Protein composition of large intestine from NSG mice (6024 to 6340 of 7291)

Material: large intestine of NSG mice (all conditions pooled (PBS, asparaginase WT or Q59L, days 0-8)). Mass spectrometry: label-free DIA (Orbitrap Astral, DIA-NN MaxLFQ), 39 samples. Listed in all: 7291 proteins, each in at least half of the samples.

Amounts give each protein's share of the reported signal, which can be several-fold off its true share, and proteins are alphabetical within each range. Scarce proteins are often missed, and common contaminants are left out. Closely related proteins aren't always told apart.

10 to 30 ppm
Bltp2 (Bridge-like lipid transfer protein family member 2) [Q5SYL3]; Mertk (Tyrosine-protein kinase Mer) [Q60805]; Phka1 (Phosphorylase b kinase regulatory subunit alpha, skeletal muscle isoform) [P18826]; Taf6 (Transcription initiation factor TFIID subunit 6) [Q62311]; Tsc1 (Hamartin) [Q9EP53].

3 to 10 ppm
Abcc5 (ATP-binding cassette sub-family C member 5) [Q9R1X5]; Abl2 (Tyrosine-protein kinase ABL2) [Q4JIM5]; Accs (1-aminocyclopropane-1-carboxylate synthase-like protein 1) [A2AIG8]; Acsbg1 (Long-chain-fatty-acid--CoA ligase ACSBG1) [Q99PU5]; Acss3 (Acyl-CoA synthetase short-chain family member 3, mitochondrial) [Q14DH7]; Adamdec1 (ADAM DEC1) [Q9R0X2]; Aff4 (AF4/FMR2 family member 4) [Q9ESC8]; Agpat2 (1-acyl-sn-glycerol-3-phosphate acyltransferase beta) [Q8K3K7]; AI182371 (Expressed sequence AI182371) [A2AS37]; Aldh1a3 (Retinaldehyde dehydrogenase 3) [Q9JHW9]; Angel2 (Protein angel homolog 2) [Q8K1C0]; Ankrd49 (Ankyrin repeat domain-containing protein 49) [Q8VE42]; Ap4s1 (AP-4 complex subunit sigma-1) [Q9WVL1]; Arhgef25 (Rho guanine nucleotide exchange factor 25) [Q9CWR0]; Arhgef38 (Rho guanine nucleotide exchange factor 38) [Q80VK6]; Arl15 (ADP-ribosylation factor-like protein 15) [Q8BGR6]; Arrb2 (Beta-arrestin-2) [Q91YI4]; Asb2 (Ankyrin repeat and SOCS box protein 2) [Q8K0L0]; Atg2b (Autophagy-related protein 2 homolog B) [Q80XK6]; Atg4b (Cysteine protease ATG4B) [Q8BGE6].
Atp11c (Phospholipid-transporting ATPase 11C) [Q9QZW0]; Azi2 (5-azacytidine-induced protein 2) [Q9QYP6]; B1ARW8 (Uncharacterized protein C1orf122 homolog); Babam2 (BRISC and BRCA1-A complex member 2) [Q8K3W0]; Bcl2l2 (Bcl-2-like protein 2) [P70345]; Bicd1 (Protein bicaudal D homolog 1) [Q8BR07]; Blzf1 (Golgin-45) [Q8R2X8]; Bmal1 (Basic helix-loop-helix ARNT-like protein 1) [Q9WTL8]; Bptf (Bromodomain PHD finger transcription factor) [A2A654]; Bud13 (BUD13 homolog) [Q8R149]; C2 (Complement C2) [P21180]; C4bpa (C4b-binding protein) [P08607]; C7 (Complement component C7) [D3YXF5]; Cacna1c (Voltage-dependent L-type calcium channel subunit alpha-1C) [Q01815]; Cadps2 (Calcium-dependent secretion activator 2) [Q8BYR5]; Cand2 (Cullin-associated NEDD8-dissociated protein 2) [Q6ZQ73]; Casc3 (Protein CASC3) [Q8K3W3]; Casp2 (Caspase-2) [P29594]; Ccdc9b (Coiled-coil domain-containing protein 9B) [A3KGF9]; Ccnk (Cyclin-K) [O88874].
Ccnl1 (Cyclin-L1) [Q52KE7]; Cdc42ep2 (Cdc42 effector protein 2) [Q8JZX9]; Cdh16 (Cadherin-16) [O88338]; Cdk12 (Cyclin-dependent kinase 12) [Q14AX6]; Cdk18 (Cyclin-dependent kinase 18) [Q04899]; Cdk7 (Cyclin-dependent kinase 7) [Q03147]; Cep131 (Centrosomal protein of 131 kDa) [Q62036]; Cers6 (Ceramide synthase 6) [Q8C172]; Cgas (Cyclic GMP-AMP synthase) [Q8C6L5]; Cks2 (Cyclin-dependent kinases regulatory subunit 2) [P56390]; Cmc2 (COX assembly mitochondrial protein 2 homolog) [Q8K199]; Cmtm4 (CKLF-like MARVEL transmembrane domain-containing protein 4) [Q8CJ61]; Cnot2 (CCR4-NOT transcription complex subunit 2) [Q8C5L3]; Ctnna3 (Catenin alpha-3) [Q65CL1]; Cwc22 (Pre-mRNA-splicing factor CWC22 homolog) [Q8C5N3]; Cyld (Ubiquitin carboxyl-terminal hydrolase CYLD) [Q80TQ2]; Daam2 (Disheveled-associated activator of morphogenesis 2) [Q80U19]; Dact3 (Dapper homolog 3) [Q0PHV7]; Dcbld2 (Discoidin, CUB and LCCL domain-containing protein 2) [Q91ZV3]; Ddx55 (ATP-dependent RNA helicase DDX55) [Q6ZPL9].
Dgat1 (Diacylglycerol O-acyltransferase 1) [Q9Z2A7]; Dgkd (Diacylglycerol kinase delta) [E9PUQ8]; Dhrsx (Polyprenol dehydrogenase) [Q8VBZ0]; Dhx57 (Putative ATP-dependent RNA helicase DHX57) [Q6P5D3]; Dimt1 (Dimethyladenosine transferase) [Q9D0D4]; Dnajc4 (DnaJ homolog subfamily C member 4) [Q9D844]; Dnmt3a (DNA (cytosine-5)-methyltransferase 3A) [O88508]; Dok1 (Docking protein 1) [P97465]; Dph5 (Diphthine methyl ester synthase) [Q9CWQ0]; Dus2 (tRNA-dihydrouridine(20) synthase [NAD(P)+]-like) [Q9D7B1]; Dvl1 (Segment polarity protein dishevelled homolog DVL-1) [P51141]; Ehbp1 (EH domain-binding protein 1) [Q69ZW3]; Elf1 (ETS-related transcription factor Elf-1) [Q60775]; Eloa (Elongin-A) [Q8CB77]; Eng (Endoglin) [Q63961]; Epg5 (Ectopic P granules protein 5 homolog) [Q80TA9]; Epha2 (Ephrin type-A receptor 2) [Q03145]; Eral1 (GTPase Era, mitochondrial) [Q9CZU4]; Ero1b (ERO1-like protein beta) [Q8R2E9]; Exoc3l2 (Exocyst complex component 3-like 2) [D3YUP5].
Exosc1 (Exosome complex component CSL4) [Q9DAA6]; F8a1 (40-kDa huntingtin-associated protein) [Q00558]; Fam117b (Protein FAM117B) [Q3U3E2]; Fam241b (Protein FAM241B) [Q9D882]; Fam76a (Protein FAM76A) [Q922G2]; Fam76b (Protein FAM76B) [Q80XP8]; Fastkd2 (FAST kinase domain-containing protein 2, mitochondrial) [Q922E6]; Fbxl18 (F-box and leucine-rich repeat protein 18) [E9PYR1]; Fbxo38 (F-box only protein 38) [Q8BMI0]; Fes (Tyrosine-protein kinase Fes/Fps) [P16879]; Fez2 (Fasciculation and elongation protein zeta-2) [Q6TYB5]; Fmod (Fibromodulin) [P50608]; Fndc1 (Fibronectin type III domain-containing protein 1) [A0A6I8MWX0]; Foxp1 (Forkhead box protein P1) [P58462]; Gabpb1 (GA-binding protein subunit beta-1) [Q00420]; Gamt (Guanidinoacetate N-methyltransferase) [O35969]; Gan (Gigaxonin) [Q8CA72]; Gbp5 (Guanylate-binding protein 5) [Q8CFB4]; Gdap1 (Ganglioside-induced differentiation-associated protein 1) [O88741]; Gins3 (DNA replication complex GINS protein PSF3) [Q9CY94].
Gna12 (Guanine nucleotide-binding protein subunit alpha-12) [P27600]; Gpatch1 (G patch domain-containing protein 1) [Q9DBM1]; Grb14 (Growth factor receptor-bound protein 14) [Q9JLM9]; Gtpbp2 (GTP-binding protein 2) [Q3UJK4]; Hapln4 (Hyaluronan and proteoglycan link protein 4) [Q80WM4]; Hddc3 (Guanosine-3',5'-bis(diphosphate) 3'-pyrophosphohydrolase MESH1) [Q9D114]; Hemk2 (Methyltransferase HEMK2) [Q6SKR2]; Hfe (Hereditary hemochromatosis protein homolog) [P70387]; Hmgcr (3-hydroxy-3-methylglutaryl-coenzyme A reductase) [Q01237]; Hnf1a (Hepatocyte nuclear factor 1-alpha) [P22361]; Hps5 (BLOC-2 complex member HPS5) [P59438]; Hrc (Histidine rich calcium binding protein) [G5E8J6]; Htra1 (Serine protease HTRA1) [Q9R118]; Hycc2 (Hyccin 2) [Q8C729]; Icmt (Protein-S-isoprenylcysteine O-methyltransferase) [Q9EQK7]; Ifi205a (Interferon-activable protein 205-A) [Q8CGE8]; Ift140 (Intraflagellar transport protein 140 homolog) [E9PY46]; Igf1r (Insulin-like growth factor 1 receptor) [Q60751]; Ikbip (Inhibitor of nuclear factor kappa-B kinase-interacting protein) [Q9DBZ1]; Il18 (Interleukin-18) [P70380].
Inava (Innate immunity activator protein) [Q7TN12]; Ints12 (Integrator complex subunit 12) [Q9D168]; Ints14 (Integrator complex subunit 14) [Q8R3P6]; Ints4 (Integrator complex subunit 4) [Q8CIM8]; Ints6 (Integrator complex subunit 6) [Q6PCM2]; Irag2 (Inositol 1,4,5-triphosphate receptor associated 2) [Q60664]; Irak3 (Interleukin-1 receptor-associated kinase 3) [Q8K4B2]; Irgm2 (Immunity-related GTPase family M protein 2) [A0A140LIF8]; Irs2 (Insulin receptor substrate 2) [P81122]; Itpr2 (Inositol 1,4,5-trisphosphate-gated calcium channel ITPR2) [Q9Z329]; Kank4 (KN motif and ankyrin repeat domain-containing protein 4) [Q6P9J5]; Katnal1 (Katanin p60 ATPase-containing subunit A-like 1) [Q8K0T4]; Kcnmb1 (Calcium-activated potassium channel subunit beta-1) [Q8CAE3]; Kctd12b (Potassium channel tetramerisation domain containing 12b) [Q8C7J6]; Kdm3a (Lysine-specific demethylase 3A) [Q6PCM1]; Kirrel1 (Kin of IRRE-like protein 1) [Q80W68]; Klhl22 (Kelch-like protein 22) [Q99JN2]; Kti12 (Protein KTI12 homolog) [Q9D1R2]; Lin7a (Protein lin-7 homolog A) [Q8JZS0]; Lipt1 (Lipoyl amidotransferase LIPT1, mitochondrial) [Q8VCM4].
Llph (Protein LLP homolog) [Q9D945]; Lmtk2 (Serine/threonine-protein kinase LMTK2) [Q3TYD6]; Lpl (Lipoprotein lipase) [P11152]; Lrig1 (Leucine-rich repeats and immunoglobulin-like domains protein 1) [P70193]; Lrp4 (Low-density lipoprotein receptor-related protein 4) [Q8VI56]; Ltbp1 (Latent-transforming growth factor beta-binding protein 1) [Q8CG19]; Lysmd1 (LysM and putative peptidoglycan-binding domain-containing protein 1) [Q9D0E3]; Lysmd2 (LysM and putative peptidoglycan-binding domain-containing protein 2) [Q9D7V2]; Map3k5 (Mitogen-activated protein kinase kinase kinase 5) [O35099]; Mapkap1 (Target of rapamycin complex 2 subunit MAPKAP1) [Q8BKH7]; Mark1 (Serine/threonine-protein kinase MARK1) [Q8VHJ5]; Mcat (Malonyl-CoA-acyl carrier protein transacylase, mitochondrial) [Q8R3F5]; Mcf2l (Guanine nucleotide exchange factor DBS) [Q64096]; Med12 (Mediator of RNA polymerase II transcription subunit 12) [A2AGH6]; Med18 (Mediator of RNA polymerase II transcription subunit 18) [Q9CZ82]; Med20 (Mediator of RNA polymerase II transcription subunit 20) [Q9R0X0]; Med27 (Mediator of RNA polymerase II transcription subunit 27) [Q9DB40]; Med6 (Mediator of RNA polymerase II transcription subunit 6) [Q921D4]; Med8 (Mediator of RNA polymerase II transcription subunit 8) [Q9D7W5]; Mfsd3 (Major facilitator superfamily domain-containing protein 3) [Q5U419].
Mideas (Mitotic deacetylase associated SANT domain protein) [E9Q2I4]; Mindy2 (Ubiquitin carboxyl-terminal hydrolase MINDY-2) [Q6PDI6]; Mpeg1 (Macrophage-expressed gene 1 protein) [A1L314]; Mrm3 (rRNA methyltransferase 3, mitochondrial) [Q5ND52]; Mrps33 (Small ribosomal subunit protein mS33) [Q9D2R8]; Mtcl1 (Microtubule cross-linking factor 1) [Q3UHU5]; Mtfmt (Methionyl-tRNA formyltransferase, mitochondrial) [Q9D799]; Mtg1 (Mitochondrial ribosome-associated GTPase 1) [Q8R2R6]; Mtss1 (Protein MTSS 1) [Q8R1S4]; Mtss2 (Protein MTSS 2) [Q6P9S0]; Mtx3 (Metaxin) [D3YTP3]; Muc17 (Mucin 17, cell surface associated) [E9PWP7]; Naa30 (N-alpha-acetyltransferase 30) [Q8CES0]; Nacc1 (Nucleus accumbens-associated protein 1) [Q7TSZ8]; Ncapg (Non-SMC condensin I complex, subunit G) [E9PWG6]; Ncdn (Neurochondrin) [Q9Z0E0]; Ndc1 (Nucleoporin NDC1) [Q8VCB1]; Ndrg4 (Protein NDRG4) [Q8BTG7]; Nme4 (Nucleoside diphosphate kinase, mitochondrial) [Q9WV84]; Nol10 (Nucleolar protein 10) [Q5RJG1].
Nom1 (Nucleolar MIF4G domain-containing protein 1) [Q3UFM5]; Nop14 (Nucleolar protein 14) [Q8R3N1]; Notch2 (Neurogenic locus notch homolog protein 2) [O35516]; Noxo1 (NADPH oxidase organizer 1) [Q8VCM2]; Nrcam (Neuronal cell adhesion molecule) [Q810U4]; Nsd3 (Histone-lysine N-methyltransferase NSD3) [Q6P2L6]; Ntpcr (Cancer-related nucleoside-triphosphatase homolog) [Q9CQA9]; Nudt10/Nudt11 (Diphosphoinositol polyphosphate phosphohydrolase 3-alpha) [P0C027]; Nup42 (Nucleoporin NUP42) [Q8CIC2]; Nvl (Nuclear valosin-containing protein-like) [Q9DBY8]; Ogfod3 (2-oxoglutarate and iron-dependent oxygenase domain-containing protein 3) [Q9D136]; Osbpl3 (Oxysterol-binding protein-related protein 3) [Q9DBS9]; Osbpl6 (Oxysterol-binding protein-related protein 6) [Q8BXR9]; P10404 (MLV-related proviral Env polyprotein); Pag1 (Phosphoprotein associated with glycosphingolipid-enriched microdomains 1) [Q3U1F9]; Pank3 (Pantothenate kinase 3) [Q8R2W9]; Pde1a (Dual specificity calcium/calmodulin-dependent 3',5'-cyclic nucleotide phosphodiesterase 1A) [Q61481]; Pdzrn3 (E3 ubiquitin-protein ligase PDZRN3) [Q69ZS0]; Pex1 (Peroxisomal ATPase PEX1) [Q5BL07]; Pfdn4 (Prefoldin subunit 4) [Q3UWL8].
Phactr2 (Phosphatase and actin regulator) [B1AVP0]; Pithd1 (PITH domain-containing protein 1) [Q8BWR2]; Plch2 (1-phosphatidylinositol 4,5-bisphosphate phosphodiesterase eta-2) [A2AP18]; Plcl1 (Inactive phospholipase C-like protein 1) [Q3USB7]; Plek2 (Pleckstrin-2) [Q9WV52]; Plekhm1 (Pleckstrin homology domain-containing family M member 1) [Q7TSI1]; Plod2 (Procollagen-lysine,2-oxoglutarate 5-dioxygenase 2) [Q9R0B9]; Pnma8b (PNMA family member 8B) [G3X9N3]; Polr3a (DNA-directed RNA polymerase subunit) [B2RXC6]; Polr3b (DNA-directed RNA polymerase III subunit RPC2) [P59470]; Ppan (Suppressor of SWI4 1 homolog) [Q91YU8]; Ppcdc (Phosphopantothenoylcysteine decarboxylase) [Q8BZB2]; Ppm1l (Protein phosphatase 1L) [Q8BHN0]; Ppp1r13b (Apoptosis-stimulating of p53 protein 1) [Q62415]; Prelid3b (PRELI domain containing protein 3B) [Q9CYY7]; Prepl (Prolyl endopeptidase-like) [Q8C167]; Proser2 (Proline and serine-rich protein 2) [Q8C5R2]; Ptpn13 (Tyrosine-protein phosphatase non-receptor type 13) [Q64512]; Q3UE31 (Uncharacterized protein KIAA0930 homolog); Q80X32 (UPF0461 protein C5orf24 homolog).
Q91WD4 (UPF0415 protein C7orf25 homolog); Q9CWB7 (Glutaredoxin-like protein C5orf63 homolog); Q9CWU4 (UPF0690 protein C1orf52 homolog); Rab17 (Ras-related protein Rab-17) [P35292]; Rab1b (Ras-related protein Rab-1B) [Q9D1G1]; Rab29 (Ras-related protein Rab-7L1) [Q91YQ1]; Rab8b (Ras-related protein Rab-8B) [P61028]; Rapgef2 (Rap guanine nucleotide exchange factor 2) [Q8CHG7]; Rbm19 (Probable RNA-binding protein 19) [Q8R3C6]; Rbm4 (RNA-binding protein 4) [Q8C7Q4]; Rdh10 (Retinol dehydrogenase 10) [Q8VCH7]; Rgs6 (Regulator of G-protein signaling 6) [Q9Z2H2]; Rhbdd1 (Rhomboid-related protein 4) [Q8BHC7]; Rilpl1 (RILP-like protein 1) [Q9JJC6]; Rin3 (Ras and Rab interactor 3) [P59729]; Riok2 (Serine/threonine-protein kinase RIO2) [Q9CQS5]; Riox1 (Ribosomal oxygenase 1) [Q9JJF3]; Rnf141 (RING finger protein 141) [Q99MB7]; Rogdi (Protein rogdi homolog) [Q3TDK6]; Rpap1 (RNA polymerase II-associated protein 1) [Q80TE0].
Rprd1a (Regulation of nuclear pre-mRNA domain-containing protein 1A) [Q8VDS4]; Rps6ka5 (Ribosomal protein S6 kinase alpha-5) [Q8C050]; Rrm2 (Ribonucleoside-diphosphate reductase subunit M2) [P11157]; Rrp7a (Ribosomal RNA-processing protein 7 homolog A) [Q9D1C9]; Rtp4 (Receptor-transporting protein 4) [Q9ER80]; Saal1 (Protein SAAL1) [Q9D2C2]; Scaf4 (SR-related and CTD-associated factor 4) [Q7TSH6]; Sfswap (Splicing factor, suppressor of white-apricot homolog) [Q3USH5]; Slc15a4 (Solute carrier family 15 member 4) [Q91W98]; Slc25a17 (Peroxisomal membrane protein PMP34) [O70579]; Slc35d1 (Nucleotide sugar transporter SLC35D1) [A2AKQ0]; Slc66a3 (Solute carrier family 66 member 3) [Q8C6U2]; Slu7 (Pre-mRNA-splicing factor SLU7) [Q8BHJ9]; Smarcal1 (SWI/SNF-related matrix-associated actin-dependent regulator of chromatin subfamily A-like protein 1) [Q8BJL0]; Smarcd1 (SWI/SNF-related matrix-associated actin-dependent regulator of chromatin subfamily D member 1) [Q61466]; Snca (Alpha-synuclein) [O55042]; Spats2 (Spermatogenesis-associated serine-rich protein 2) [Q8K1N4]; Srcap (Snf2-related CREBBP activator protein) [A0A087WQ44]; Srfbp1 (Serum response factor-binding protein 1) [Q9CZ91]; Srgap3 (SLIT-ROBO Rho GTPase-activating protein 3) [Q812A2].
Srr (Serine racemase) [Q9QZX7]; Ssna1 (Microtubule nucleation factor SSNA1) [Q9JJ94]; Stambpl1 (AMSH-like protease) [Q76N33]; Stard4 (StAR-related lipid transfer protein 4) [Q99JV5]; Steep1 (STING ER exit protein) [Q8VDP2]; Stx3 (Syntaxin-3) [Q64704]; Sumf1 (Formylglycine-generating enzyme) [Q8R0F3]; Sumo3 (Small ubiquitin-related modifier 3) [Q9Z172]; Surf2 (Surfeit locus protein 2) [P09926]; Taf4 (TATA-box binding protein associated factor 4) [E9QAP7]; Taok2 (Serine/threonine-protein kinase TAO2) [Q6ZQ29]; Tbc1d20 (TBC1 domain family member 20) [Q9D9I4]; Tbc1d22a (TBC1 domain family member 22A) [Q8R5A6]; Tfcp2l1 (Transcription factor CP2-like protein 1) [Q3UNW5]; Tgfbr1 (TGF-beta receptor type-1) [Q64729]; Tm7sf3 (Transmembrane 7 superfamily member 3) [Q9CRG1]; Tmc4 (Voltage-gated chloride channel TMC4) [Q7TQ65]; Tmem106a (Transmembrane protein 106A) [Q8VC04]; Tmem131 (Transmembrane protein 131) [O70472]; Tmem160 (Transmembrane protein 160) [Q9D938].
Tmem175 (Endosomal/lysosomal proton channel TMEM175) [Q9CXY1]; Tmem222 (Transmembrane protein 222) [Q8BVA2]; Tmem236 (Transmembrane protein 236) [A2ARJ3]; Tmem94 (Transmembrane protein 94) [Q7TSH8]; Tp53bp2 (Apoptosis-stimulating of p53 protein 2) [Q8CG79]; Trio (Triple functional domain protein) [Q0KL02]; Trmt11 (tRNA (guanine(10)-N(2))-methyltransferase TRMT11) [Q9CWH5]; Ttc28 (Tetratricopeptide repeat protein 28) [Q80XJ3]; Ttl (Tubulin--tyrosine ligase) [P38585]; Tubgcp4 (Gamma-tubulin complex component 4) [Q9D4F8]; Ubr3 (E3 ubiquitin-protein ligase UBR3) [Q5U430]; Uggt2 (UDP-glucose:glycoprotein glucosyltransferase 1) [E9Q4X2]; Uhrf1 (E3 ubiquitin-protein ligase UHRF1) [Q8VDF2]; Utp3 (Something about silencing protein 10) [Q9JI13]; Uvrag (UV radiation resistance-associated protein) [Q8K245]; Vrk2 (Serine/threonine-protein kinase VRK2) [Q8BN21]; Wdhd1 (WD repeat and HMG-box DNA-binding protein 1) [P59328]; Wdr41 (WD repeat-containing protein 41) [Q3UDP0]; Wnk4 (Serine/threonine-protein kinase WNK4) [Q80UE6]; Wwc1 (Protein KIBRA) [Q5SXA9].
Wwc2 (Protein WWC2) [Q6NXJ0]; Wwox (WW domain-containing oxidoreductase) [Q91WL8]; Xpc (DNA repair protein complementing XP-C cells homolog) [P51612]; Yju2 (Splicing factor YJU2) [Q9D6J3]; Yrdc (Threonylcarbamoyl-AMP synthase) [Q3U5F4]; Zbtb20 (Zinc finger and BTB domain-containing protein 20) [Q8K0L9]; Zer1 (Protein zer-1 homolog) [Q80ZJ6]; Zmat2 (Zinc finger matrin-type protein 2) [Q9CPW7]; Zmym3 (Zinc finger MYM-type protein 3) [Q9JLM4]; Znf592 (Zinc finger protein 592) [Q8BHZ4]; Znf622 (Cytoplasmic 60S subunit biogenesis factor ZNF622) [Q91VY9]; Znhit2 (Zinc finger HIT domain-containing protein 2) [Q9QY66].